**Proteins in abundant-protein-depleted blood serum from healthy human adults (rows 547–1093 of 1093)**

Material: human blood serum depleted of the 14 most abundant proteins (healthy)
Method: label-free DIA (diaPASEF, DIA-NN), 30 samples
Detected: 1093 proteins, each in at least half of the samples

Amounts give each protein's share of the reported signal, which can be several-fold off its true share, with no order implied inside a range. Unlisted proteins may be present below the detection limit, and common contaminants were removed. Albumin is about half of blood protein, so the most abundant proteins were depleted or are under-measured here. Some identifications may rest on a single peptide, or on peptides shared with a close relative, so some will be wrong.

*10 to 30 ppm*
AASDHPPT (L-aminoadipate-semialdehyde dehydrogenase-phosphopantetheinyl transferase); ABCA1 (Phospholipid-transporting ATPase ABCA1); ACAN (Aggrecan core protein); ACP1 (Low molecular weight phosphotyrosine protein phosphatase); ACTR2 (Actin-related protein 2); ACTR3 (Actin-related protein 3); ACY1 (Aminoacylase-1); ADAMTSL2 (ADAMTS-like protein 2); ADGRF5 (Adhesion G protein-coupled receptor F5); AGA (N(4)-(beta-N-acetylglucosaminyl)-L-asparaginase); AHCY (Adenosylhomocysteinase); AK1 (Adenylate kinase isoenzyme 1).
ALDH1A1 (Aldehyde dehydrogenase 1A1); ALDOC (Fructose-bisphosphate aldolase C); AMY2A (Pancreatic alpha-amylase); ANGPTL8 (Angiopoietin-like protein 8); ANK1 (Ankyrin-1); ANTXR1 (Anthrax toxin receptor 1); ANTXR2 (Anthrax toxin receptor 2); APOA5 (Apolipoprotein A-V); ARF5 (ADP-ribosylation factor 5); ARG1 (Arginase-1); ARHGDIA (Rho GDP-dissociation inhibitor 1); ARHGDIB (Rho GDP-dissociation inhibitor 2).
ARPC2 (Actin-related protein 2/3 complex subunit 2); ARPC4 (Actin-related protein 2/3 complex subunit 4); ART4 (Ecto-ADP-ribosyltransferase 4); ASGR2 (Asialoglycoprotein receptor 2); ASL (Argininosuccinate lyase); ATF6B (Cyclic AMP-dependent transcription factor ATF-6 beta); AZU1 (Azurocidin); B3GNT8 (UDP-GlcNAc:betaGal beta-1,3-N-acetylglucosaminyltransferase 8); BASP1 (Brain acid soluble protein 1); BPIFB1 (BPI fold-containing family B member 1); CALM1/CALM2/CALM3 (Calmodulin-1); CAPN1 (Calpain-1 catalytic subunit).
CAPZA1 (F-actin-capping protein subunit alpha-1); CAPZA2/CAPZA1 (F-actin-capping protein subunit alpha-2); CAPZB (F-actin-capping protein subunit beta); CBLN4 (Cerebellin-4); CCN2 (CCN family member 2); CCT2 (T-complex protein 1 subunit beta); CD209 (CD209 antigen); CD248 (Endosialin); CD36 (Platelet glycoprotein 4); CD47 (Leukocyte surface antigen CD47); CD58 (Lymphocyte function-associated antigen 3); CD59 (CD59 glycoprotein).
CD84 (SLAM family member 5); CD9 (CD9 antigen); CDH6 (Cadherin-6); CDHR2 (Cadherin-related family member 2); CDK12 (Cyclin-dependent kinase 12); CDKL3 (Cyclin-dependent kinase-like 3); CES1 (Liver carboxylesterase 1); CHGA (Chromogranin-A); CHIT1 (Chitotriosidase-1); CHN1 (N-chimaerin); CILP2 (Cartilage intermediate layer protein 2); CLEC11A (C-type lectin domain family 11 member A).
CNTN4 (Contactin-4); COL15A1 (Collagen alpha-1(XV) chain); COL6A2 (Collagen alpha-2(VI) chain); CORO1A (Coronin-1A); COTL1 (Coactosin-like protein); CR2 (Complement receptor type 2); CRHBP (Corticotropin-releasing factor-binding protein); CSPG4 (Chondroitin sulfate proteoglycan 4); CSRP1 (Cysteine and glycine-rich protein 1); CSTB (Cystatin-B); CTSA (Lysosomal protective protein); CTSF (Cathepsin F).
CTSG (Cathepsin G); CTSH (Pro-cathepsin H); CX3CR1 (CX3C chemokine receptor 1); DAG1 (Dystroglycan 1); DKK3 (Dickkopf-related protein 3); DPEP2 (Dipeptidase 2); DPYD (Dihydropyrimidine dehydrogenase [NADP(+)]); DSC2 (Desmocollin-2); DSP (Desmoplakin); ENPEP (Glutamyl aminopeptidase); ENTPD5 (Nucleoside diphosphate phosphatase ENTPD5); ERAP1 (Endoplasmic reticulum aminopeptidase 1).
ERAP2 (Endoplasmic reticulum aminopeptidase 2); ESD (S-formylglutathione hydrolase); EXOSC8 (Exosome complex component RRP43); EXT1 (Exostosin-1); EXT2 (Exostosin-2); F8 (Coagulation factor VIII); FABP1 (Fatty acid-binding protein, liver); FABP4 (Fatty acid-binding protein, adipocyte); FABP5 (Fatty acid-binding protein 5); FAM3C (Protein FAM3C); FBN1 (Fibrillin-1); FBP1 (Fructose-1,6-bisphosphatase 1).
FCGR3B/FCGR3A (Low affinity immunoglobulin gamma Fc region receptor III-B); FCN1 (Ficolin-1); FKBP10 (Peptidyl-prolyl cis-trans isomerase FKBP10); FKBP1A (Peptidyl-prolyl cis-trans isomerase FKBP1A); FLNB/FLNA/FLNC (Filamin-B); FSTL1 (Follistatin-related protein 1); FTH1 (Ferritin heavy chain); GANAB (Neutral alpha-glucosidase AB); GCA (Grancalcin); GDI2 (Rab GDP dissociation inhibitor beta); GGT1 (Glutathione hydrolase 1 proenzyme); GM2A (Ganglioside GM2 activator).
GNAI2 (Guanine nucleotide-binding protein G(i) subunit alpha-2); GNB1/GNB2 (Guanine nucleotide-binding protein G(I)/G(S)/G(T) subunit beta-1); GOLM1 (Golgi membrane protein 1); GP1BB (Platelet glycoprotein Ib beta chain); GP6 (Platelet glycoprotein VI); GPI (Glucose-6-phosphate isomerase); GPT (Alanine aminotransferase 1); GSTP1 (Glutathione S-transferase P); H3C1/H3-3A/H3-4/… (Histone H3.1); HEG1 (Protein HEG homolog 1); HEXA (Beta-hexosaminidase subunit alpha); HEXB (Beta-hexosaminidase subunit beta).
HLA-A/HLA-C (HLA class I histocompatibility antigen, A alpha chain); HSP90AA1/HSP90AB1 (Heat shock protein HSP 90-alpha); HSPA1A/HSPA1B (Heat shock 70 kDa protein 1A); HYAL1 (Hyaluronidase-1); IDH1 (Isocitrate dehydrogenase [NADP] cytoplasmic); IGHD (Immunoglobulin heavy constant delta); IGHG3 (Immunoglobulin heavy constant gamma 3); IGHV1-2 (Immunoglobulin heavy variable 1-2); IGHV1-46 (Immunoglobulin heavy variable 1-46); IGHV3-64 (Immunoglobulin heavy variable 3-64); IGHV3-72 (Immunoglobulin heavy variable 3-72); IGHV3-73 (Immunoglobulin heavy variable 3-73).
IGKV1-16 (Immunoglobulin kappa variable 1-16); IGKV1-17 (Immunoglobulin kappa variable 1-17); IGKV2-28/IGKV2-40/IGKV2D-40/… (Immunoglobulin kappa variable 2-28); IGKV2-30 (Immunoglobulin kappa variable 2-30); IGLL1 (Immunoglobulin lambda-like polypeptide 1); IGLV1-40 (Immunoglobulin lambda variable 1-40); IGLV3-10 (Immunoglobulin lambda variable 3-10); IGLV5-39 (Immunoglobulin lambda variable 5-39); IGLV7-43 (Immunoglobulin lambda variable 7-43); IHH (Indian hedgehog protein); ILK (Scaffold protein ILK); INHBE (Inhibin beta E chain).
ITGB2 (Integrin beta-2); ITLN1 (Intelectin-1); KCTD12 (BTB/POZ domain-containing protein KCTD12); LAMA2 (Laminin subunit alpha-2); LAMB2 (Laminin subunit beta-2); LASP1 (LIM and SH3 domain protein 1); LGALS1 (Galectin-1); LGALS3 (Galectin-3); LILRB5 (Leukocyte immunoglobulin-like receptor subfamily B member 5); LMAN1 (Protein ERGIC-53); LSAMP (Limbic system-associated membrane protein); LTA4H (Leukotriene A-4 hydrolase).
LY6G6F (Lymphocyte antigen 6 complex locus protein G6f); MADCAM1 (Mucosal addressin cell adhesion molecule 1); MAN2A2 (Alpha-mannosidase 2x); MAPRE2 (Microtubule-associated protein RP/EB family member 2); MARK1 (Serine/threonine-protein kinase MARK1); MERTK (Tyrosine-protein kinase Mer); MET (Hepatocyte growth factor receptor); MGAT1 (Alpha-1,3-mannosyl-glycoprotein 2-beta-N-acetylglucosaminyltransferase); MGAT2 (Alpha-1,6-mannosyl-glycoprotein 2-beta-N-acetylglucosaminyltransferase); MRPS6 (Small ribosomal subunit protein bS6m); MSLN (Mesothelin); MTG1 (Mitochondrial ribosome-associated GTPase 1).
MYL12B/MYL12A (Myosin regulatory light chain 12B); MYL6 (Myosin light polypeptide 6); MYL9 (Myosin regulatory light polypeptide 9); MYOC (Myocilin); NECTIN1 (Nectin-1); NEGR1 (Neuronal growth regulator 1); NID2 (Nidogen-2); NIF3L1 (NIF3-like protein 1); NRCAM (Neuronal cell adhesion molecule); NRP2 (Neuropilin-2); NUCB1 (Nucleobindin-1); OIT3 (Oncoprotein-induced transcript 3 protein).
OLFM2 (Noelin-2); PAM (Peptidyl-glycine alpha-amidating monooxygenase); PARVB (Beta-parvin); PDGFRB (Platelet-derived growth factor receptor beta); PDIA4 (Protein disulfide-isomerase A4); PEBP1 (Phosphatidylethanolamine-binding protein 1); PECAM1 (Platelet endothelial cell adhesion molecule); PGAM1 (Phosphoglycerate mutase 1); PGM1 (Phosphoglucomutase-1); PIGR (Polymeric immunoglobulin receptor); PLXNB2 (Plexin-B2); PLXND1 (Plexin-D1).
PM20D1 (N-fatty-acyl-amino acid synthase/hydrolase PM20D1); PRCP (Lysosomal Pro-X carboxypeptidase); PRDX5 (Peroxiredoxin-5, mitochondrial); PRKCSH (Glucosidase 2 subunit beta); PRX (Periaxin); PSAP (Prosaposin); PSMA1 (Proteasome subunit alpha type-1); PSMA2 (Proteasome subunit alpha type-2); PSMA4 (Proteasome subunit alpha type-4); PSMA5 (Proteasome subunit alpha type-5); PSMA6 (Proteasome subunit alpha type-6); PSMB1 (Proteasome subunit beta type-1).
PSMB2 (Proteasome subunit beta type-2); PSMB3 (Proteasome subunit beta type-3); PSMB4 (Proteasome subunit beta type-4); PSMB6 (Proteasome subunit beta type-6); PSMB7 (Proteasome subunit beta type-7); PSMB8 (Proteasome subunit beta type-8); PTK7 (Inactive tyrosine-protein kinase 7); PTPRS (Receptor-type tyrosine-protein phosphatase S); PTPRZ1 (Receptor-type tyrosine-protein phosphatase zeta); QPCT (Glutaminyl-peptide cyclotransferase); RAB11B (Ras-related protein Rab-11B); RAB27B (Ras-related protein Rab-27B).
RAB35 (Ras-related protein Rab-35); RAB6B (Ras-related protein Rab-6B); RAB7A (Ras-related protein Rab-7a); RAB8A/RAB14/RAB1A/… (Ras-related protein Rab-8A); RAN (GTP-binding nuclear protein Ran); REG1A (Lithostathine-1-alpha); RNASE2 (Non-secretory ribonuclease); RNH1 (Ribonuclease inhibitor); SDC1 (Syndecan-1); SDC4 (Syndecan-4); SEMA4B (Semaphorin-4B); SERPINB1 (Leukocyte elastase inhibitor).
SERPINB6 (Serpin B6); SFTPB (Pulmonary surfactant-associated protein B); SH3BGRL (Adapter SH3BGRL); SHH (Sonic hedgehog protein); SIRPA (Tyrosine-protein phosphatase non-receptor type substrate 1); SLC2A1 (Solute carrier family 2, facilitated glucose transporter member 1); SLC2A3 (Solute carrier family 2, facilitated glucose transporter member 3); SNCA (Alpha-synuclein); SOD2 (Superoxide dismutase [Mn], mitochondrial); SPON1 (Spondin-1); SPP1 (Osteopontin); ST3GAL6 (Type 2 lactosamine alpha-2,3-sialyltransferase).
STAB1 (Stabilin-1); STOML3 (Stomatin-like protein 3); SVEP1 (Sushi, von Willebrand factor type A, EGF and pentraxin domain-containing protein 1); TFPI (Tissue factor pathway inhibitor); TGFBR3 (Transforming growth factor beta receptor type 3); TIE1 (Tyrosine-protein kinase receptor Tie-1); TRAP1 (Heat shock protein 75 kDa, mitochondrial); TUBA1B/TUBA3E/TUBA1A/… (Tubulin alpha-1B chain); TUBB/TUBB4B (Tubulin beta chain); TUBB4B (Tubulin beta-4B chain); UBE2V1 (Ubiquitin-conjugating enzyme E2 variant 1); UGP2 (UTP--glucose-1-phosphate uridylyltransferase).
VARS1 (Valine--tRNA ligase); VAT1 (Synaptic vesicle membrane protein VAT-1 homolog); VCAN (Versican core protein); VCP (Transitional endoplasmic reticulum ATPase); VXN (Vexin); XPNPEP2 (Xaa-Pro aminopeptidase 2); YARS1 (Tyrosine--tRNA ligase, cytoplasmic); YWHAB/YWHAG (14-3-3 protein beta/alpha); YWHAE (14-3-3 protein epsilon); YWHAG (14-3-3 protein gamma); YWHAH (14-3-3 protein eta); ZYX (Zyxin).

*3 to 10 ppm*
ABI1 (Abl interactor 1); ACAT2 (Acetyl-CoA acetyltransferase, cytosolic); ADAM10 (Disintegrin and metalloproteinase domain-containing protein 10); ADGRE5 (Adhesion G protein-coupled receptor E5); ADGRL4 (Adhesion G protein-coupled receptor L4); ADH1B/ADH1C/ADH1A (All-trans-retinol dehydrogenase [NAD(+)] ADH1B); AGRN (Agrin); AHNAK (Neuroblast differentiation-associated protein AHNAK); AKR7A2 (Aflatoxin B1 aldehyde reductase member 2); ALAD (Delta-aminolevulinic acid dehydratase); ALPL (Alkaline phosphatase, tissue-nonspecific isozyme); AMY1A; ANGPT1 (Angiopoietin-1); ANGPTL6 (Angiopoietin-related protein 6); ANXA1 (Annexin A1); ANXA11 (Annexin A11); ANXA2 (Annexin A2); ANXA3 (Annexin A3); ANXA5 (Annexin A5); ANXA7 (Annexin A7); APLP2 (Amyloid beta precursor like protein 2); ARHGAP1 (Rho GTPase-activating protein 1); ARPC1B (Actin-related protein 2/3 complex subunit 1B); ARPC3 (Actin-related protein 2/3 complex subunit 3); ARPC5 (Actin-related protein 2/3 complex subunit 5); ASPN (Asporin).
ATF6 (Cyclic AMP-dependent transcription factor ATF-6 alpha); ATP5F1A (ATP synthase F(1) complex subunit alpha, mitochondrial); ATP6V1A (V-type proton ATPase catalytic subunit A); BDNF (Neurotrophic factor BDNF precursor form); BIN2 (Bridging integrator 2); BLVRA (Biliverdin reductase A); BMP1 (Bone morphogenetic protein 1); BSG (Basigin); C6orf120 (UPF0669 protein C6orf120); CA3 (Carbonic anhydrase 3); CAND1 (Cullin-associated NEDD8-dissociated protein 1); CANX (Calnexin); CAPNS1 (Calpain small subunit 1); CBR1 (Carbonyl reductase [NADPH] 1); CCDC126 (Coiled-coil domain-containing protein 126); CCS (Copper chaperone for superoxide dismutase); CCT5 (T-complex protein 1 subunit epsilon); CCT6A (T-complex protein 1 subunit zeta); CD226 (CD226 antigen); CDHR5 (Cadherin-related family member 5); CEMIP (Cell migration-inducing and hyaluronan-binding protein); CES1P1 (Putative inactive carboxylesterase 4); CHAD (Chondroadherin); CMPK1 (UMP-CMP kinase); CNDP2 (Cytosolic non-specific dipeptidase); CNN2 (Calponin-2).
COBL (Protein cordon-bleu); COL12A1 (Collagen alpha-1(XII) chain); COL1A1 (Collagen alpha-1(I) chain); COL1A2 (Collagen alpha-2(I) chain); COL3A1 (Collagen alpha-1(III) chain); COL4A2 (Collagen alpha-2(IV) chain); COQ6 (Ubiquinone biosynthesis monooxygenase COQ6, mitochondrial); CORO1C (Coronin-1C); CPA1 (Carboxypeptidase A1); CPB1 (Carboxypeptidase B); CPM (Carboxypeptidase M); CRKL (Crk-like protein); CYB5R3 (NADH-cytochrome b5 reductase 3); CYCS (Cytochrome c); DBI (Acyl-CoA-binding protein); DCXR (L-xylulose reductase); DIO2 (Type II iodothyronine deiodinase); DMKN (Dermokine); DMTN (Dematin); DOCK9 (Dedicator of cytokinesis protein 9); DPM3 (Dolichol-phosphate mannosyltransferase subunit 3); DPP3 (Dipeptidyl peptidase 3); DSTN (Destrin); DUSP3 (Dual specificity protein phosphatase 3); ECI1 (Enoyl-CoA delta isomerase 1, mitochondrial); EEF1A1/EEF1A2/EEF1A1P5 (Elongation factor 1-alpha 1).
EEF2 (Elongation factor 2); EHD1/EHD3 (EH domain-containing protein 1); EHD3 (EH domain-containing protein 3); EIF4A1 (Eukaryotic initiation factor 4A-I); ENDOD1 (Endonuclease domain-containing 1 protein); EPB41 (Protein 4.1); EPB42 (Protein 4.2); EPHA1 (Ephrin type-A receptor 1); ERP44 (Endoplasmic reticulum resident protein 44); ESAM (Endothelial cell-selective adhesion molecule); F11R (Junctional adhesion molecule A); FABP6 (Gastrotropin); FAP (Prolyl endopeptidase FAP); FGL1 (Fibrinogen-like protein 1); FHL1 (Four and a half LIM domains protein 1); G6PD (Glucose-6-phosphate 1-dehydrogenase); GCLC (Glutamate--cysteine ligase catalytic subunit); GGT5 (Glutathione hydrolase 5 proenzyme); GLO1 (Lactoylglutathione lyase); GLOD4 (Glyoxalase domain-containing protein 4); GMFG (Glia maturation factor gamma); GNAQ (Guanine nucleotide-binding protein G(q) subunit alpha); GP2 (Pancreatic secretory granule membrane major glycoprotein GP2); GP9 (Platelet glycoprotein IX); GPX1 (Glutathione peroxidase 1); GUCA2A (Guanylin).
H2AC4/H2AZ1/H2AC11/… (Histone H2A type 1-B/E); HINT1 (Adenosine 5'-monophosphoramidase HINT1); HLA-C (HLA class I histocompatibility antigen, C alpha chain); HLA-DRB1 (HLA class II histocompatibility antigen, DRB1 beta chain); HMCN2 (Hemicentin-2); HPD (4-hydroxyphenylpyruvate dioxygenase); HPRT1 (Hypoxanthine-guanine phosphoribosyltransferase); HSPA4 (Heat shock 70 kDa protein 4); HSPB1 (Heat shock protein beta-1); IGDCC4 (Immunoglobulin superfamily DCC subclass member 4); IGFBP1 (Insulin-like growth factor-binding protein 1); IGHV1-18 (Immunoglobulin heavy variable 1-18); IGHV1-69 (Immunoglobulin heavy variable 1-69); IGHV2-70D (Immunoglobulin heavy variable 2-70D); IGKV1D-16 (Immunoglobulin kappa variable 1D-16); IGKV6D-21 (Immunoglobulin kappa variable 6D-21); IGLV3-21 (Immunoglobulin lambda variable 3-21); IGLV6-57 (Immunoglobulin lambda variable 6-57); ITGA1 (Integrin alpha-1); ITGA2 (Integrin alpha-2); ITGA6 (Integrin alpha-6); ITGAM (Integrin alpha-M); JUP (Junction plakoglobin); KATNAL2 (Katanin p60 ATPase-containing subunit A-like 2); L1CAM (Neural cell adhesion molecule L1); LAMC1 (Laminin subunit gamma-1).
LDLR (Low-density lipoprotein receptor); LGALSL (Galectin-related protein); LIMS1 (LIM and senescent cell antigen-like-containing domain protein 1); LOXL3 (Lysyl oxidase homolog 3); LTBP2 (Latent-transforming growth factor beta-binding protein 2); MAN2B2 (Epididymis-specific alpha-mannosidase); MANBA (Beta-mannosidase); MMP19 (Matrix metalloproteinase-19); MMP3 (Stromelysin-1); MMP8 (Neutrophil collagenase); MRC2 (C-type mannose receptor 2); MSTN (Growth/differentiation factor 8); MTPN (Myotrophin); MYLK2 (Myosin light chain kinase 2, skeletal/cardiac muscle); NAP1L1 (Nucleosome assembly protein 1-like 1); NAPA (Alpha-soluble NSF attachment protein); NCK2 (Cytoplasmic protein NCK2); NENF (Neudesin); NME3 (Nucleoside diphosphate kinase 3); NOMO3/NOMO1/NOMO2 (BOS complex subunit NOMO3); NPEPPS (Puromycin-sensitive aminopeptidase); OMD (Osteomodulin); OSMR (Oncostatin-M-specific receptor subunit beta); PAFAH1B3 (Platelet-activating factor acetylhydrolase IB subunit alpha1); PCDH12 (Protocadherin-12); PCDH18 (Protocadherin-18).
PCMT1 (Protein-L-isoaspartate(D-aspartate) O-methyltransferase); PCSK6 (Proprotein convertase subtilisin/kexin type 6); PDCD1LG2 (Programmed cell death 1 ligand 2); PDCD6IP (Programmed cell death 6-interacting protein); PDIA6 (Protein disulfide-isomerase A6); PGLS (6-phosphogluconolactonase); PGM2 (Phosphopentomutase); PIK3IP1 (Phosphoinositide-3-kinase-interacting protein 1); PKHD1L1 (Fibrocystin-L); PLD4 (5'-3' exonuclease PLD4); PNLIP (Pancreatic triacylglycerol lipase); POMGNT1 (Protein O-linked-mannose beta-1,2-N-acetylglucosaminyltransferase 1); PPP2R1A (Serine/threonine-protein phosphatase 2A 65 kDa regulatory subunit A alpha isoform); PRAP1 (Proline-rich acidic protein 1); PRLH (Prolactin-releasing peptide); PSME1 (Proteasome activator complex subunit 1); PSME2 (Proteasome activator complex subunit 2); PTPN6 (Tyrosine-protein phosphatase non-receptor type 6); PTPRB (Receptor-type tyrosine-protein phosphatase beta); PTPRK (Receptor-type tyrosine-protein phosphatase kappa); PTX3 (Pentraxin-related protein PTX3); RAB5A/RAB5C/RAB5B (Ras-related protein Rab-5A); RAD23A/RAD23B (UV excision repair protein RAD23 homolog A); RALA/RALB (Ras-related protein Ral-A); RBP2 (Retinol-binding protein 2); RECK (Reversion-inducing cysteine-rich protein with Kazal motifs).
RETN (Resistin); RNASE3 (Eosinophil cationic protein); RNASE4 (Ribonuclease 4); RNASET2 (Ribonuclease T2); SAR1A (Small COPII coat GTPase SAR1A); SCGB1A1 (Uteroglobin); SCGB3A1 (Secretoglobin family 3A member 1); SDCBP (Syntenin-1); SECTM1 (Secreted and transmembrane protein 1); SEMA4A (Semaphorin-4A); SEPTIN11 (Septin-11); SFTPA2/SFTPA1 (Pulmonary surfactant-associated protein A2); SFTPD (Pulmonary surfactant-associated protein D); SKAP2 (Src kinase-associated phosphoprotein 2); SMPDL3A (Cyclic GMP-AMP phosphodiesterase SMPDL3A); SOWAHC (Ankyrin repeat domain-containing protein SOWAHC); SRC (Proto-oncogene tyrosine-protein kinase Src); SRI (Sorcin); ST13 (Hsc70-interacting protein); STIP1 (Stress-induced-phosphoprotein 1); STXBP2 (Syntaxin-binding protein 2); SUMO3/SUMO2/SUMO4 (Small ubiquitin-related modifier 3); TCN2 (Transcobalamin-2); TGOLN2 (Trans-Golgi network integral membrane protein 2); TMSB4X (Thymosin beta-4); TMTC2 (Protein O-mannosyl-transferase TMTC2).
TPM1 (Tropomyosin alpha-1 chain); TREH (Trehalase); TRHDE (Thyrotropin-releasing hormone-degrading ectoenzyme); TUBA8 (Tubulin alpha-8 chain); TWF2 (Twinfilin-2); TXNDC17 (Thioredoxin domain-containing protein 17); TXNDC5 (Thioredoxin domain-containing protein 5); TXNL1 (Thioredoxin-like protein 1); TYMP (Thymidine phosphorylase); UBA1 (Ubiquitin-like modifier-activating enzyme 1); UBE2L3 (Ubiquitin-conjugating enzyme E2 L3); UBE2N (Ubiquitin-conjugating enzyme E2 N); USP14 (Ubiquitin carboxyl-terminal hydrolase 14); VASP (Vasodilator-stimulated phosphoprotein); VIM (Vimentin); VSIG4 (V-set and immunoglobulin domain-containing protein 4); WARS1 (Tryptophan--tRNA ligase, cytoplasmic); XYLT2 (Xylosyltransferase 2); ZMYND15 (Zinc finger MYND domain-containing protein 15).

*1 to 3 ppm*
ADAMDEC1 (ADAM DEC1); ADD1 (Alpha-adducin); APEH (Acylamino-acid-releasing enzyme); APLP1 (Amyloid beta precursor like protein 1); BCAM (Basal cell adhesion molecule); CALD1 (Caldesmon); CBR3/CBR1 (Carbonyl reductase [NADPH] 3); CCT3 (T-complex protein 1 subunit gamma); CCT8 (T-complex protein 1 subunit theta); CDH17 (Cadherin-17); CTSW (Cathepsin W); DBNL (Drebrin-like protein); DDI2 (Protein DDI1 homolog 2); DNM1L (Dynamin-1-like protein); FBLN5 (Fibulin-5); FGD1/FGD4 (FYVE, RhoGEF and PH domain-containing protein 1); GDF2 (Growth/differentiation factor 2); GHR (Growth hormone receptor); H2BC12/H2BC12L (Histone H2B type 1-K); HAGH (Hydroxyacylglutathione hydrolase, mitochondrial); HPN (Serine protease hepsin); HTRA1 (Serine protease HTRA1); IGHV3-23 (Immunoglobulin heavy variable 3-23); KRT19/KRT17 (Keratin, type I cytoskeletal 19); LMNA (Prelamin-A/C); MARCO (Macrophage receptor MARCO).
MAT2B (Methionine adenosyltransferase 2 subunit beta); ME1 (NADP-dependent malic enzyme); MMP1 (Interstitial collagenase); MPP1 (55 kDa erythrocyte membrane protein); MYH7 (Myosin-7); NACA (Nascent polypeptide-associated complex subunit alpha, muscle-specific form); NEXN (Nexilin); NTM (Neurotrimin); OLA1 (Obg-like ATPase 1); PABPC1/PABPC3 (Polyadenylate-binding protein 1); PCBP1 (Poly(rC)-binding protein 1); PDLIM5 (PDZ and LIM domain protein 5); PIP4K2A (Phosphatidylinositol 5-phosphate 4-kinase type-2 alpha); PSMA3 (Proteasome subunit alpha type-3); PSMC3 (26S proteasome regulatory subunit 6A); RPL14 (Large ribosomal subunit protein eL14); SELE (E-selectin); SIAE (Sialate O-acetylesterase); SNAP23 (Synaptosomal-associated protein 23); SORT1 (Sortilin); ST6GALNAC1 (Alpha-N-acetylgalactosaminide alpha-2,6-sialyltransferase 1); STX7 (Syntaxin-7); TCP1 (T-complex protein 1 subunit alpha); TKFC (Triokinase/FMN cyclase); TNN (Tenascin-N); WDR44 (WD repeat-containing protein 44).

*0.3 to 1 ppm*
ABHD14B (Putative protein-lysine deacylase ABHD14B); CAPG (Macrophage-capping protein); KRTDAP (Keratinocyte differentiation-associated protein); MGAT5 (Alpha-1,6-mannosylglycoprotein 6-beta-N-acetylglucosaminyltransferase A).